# Interaction partners of W538S mutant versus wild-type mouse iRhom2 in human HEK293 cells

iRhom2 carries the sheddase ADAM17 from the endoplasmic reticulum towards the cell surface. The W538S mutation lies in a conserved luminal motif of the iRhom homology domain and traps the iRhom2–ADAM17 complex early in the secretory pathway without preventing ADAM17 binding. HA-tagged wild-type or W538S mouse iRhom2 was immunoprecipitated from stably expressing HEK293 cells, and co-purified proteins were compared by label-free mass spectrometry.

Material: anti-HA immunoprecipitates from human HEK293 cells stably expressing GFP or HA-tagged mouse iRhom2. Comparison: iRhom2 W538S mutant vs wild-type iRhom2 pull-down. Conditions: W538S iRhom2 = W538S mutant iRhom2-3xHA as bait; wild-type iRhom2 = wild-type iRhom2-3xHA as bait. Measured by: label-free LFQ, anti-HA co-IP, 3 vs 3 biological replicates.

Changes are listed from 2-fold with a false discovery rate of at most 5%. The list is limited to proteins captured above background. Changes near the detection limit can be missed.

Of 1435 proteins tested, none was higher and 8 lower in “W538S iRhom2” than in “wild-type iRhom2”.

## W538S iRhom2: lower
ATP2B4: 3.5×; TFRC: 2.8×; GOSR1: 2.3×.

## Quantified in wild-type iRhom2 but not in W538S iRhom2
SLC4A7: 3/3 replicates; LGR4: 3/3 replicates; STX7: 3/3 replicates; STX6: 3/3 replicates; NEDD4L: 3/3 replicates.

The proteins recovered less with the mutant are mostly Golgi, endosomal or plasma membrane proteins: the SNAREs syntaxin-6, syntaxin-7 and GOSR1, transferrin receptor and the plasma membrane calcium pump ATP2B4. This pattern fits a mutant that fails to reach the Golgi and later compartments. The mutant bait itself was recovered somewhat less than the wild-type, so modest decreases should be read with care.